IGFBP7 (Insulin like growth factor binding protein 7), Felis catus

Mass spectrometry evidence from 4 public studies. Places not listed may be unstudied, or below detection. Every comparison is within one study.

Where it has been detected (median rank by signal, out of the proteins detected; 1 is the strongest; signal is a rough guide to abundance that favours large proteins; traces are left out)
• urine  rank 52 of 200 (1 study)
• blood serum  rank 330 of 1600 (1 study)
• renal medulla  rank 830 of 2400 (1 study)
• renal cortex  rank 1200 of 2600 (1 study)
• oocytes  rank 1300 of 3200 (1 study)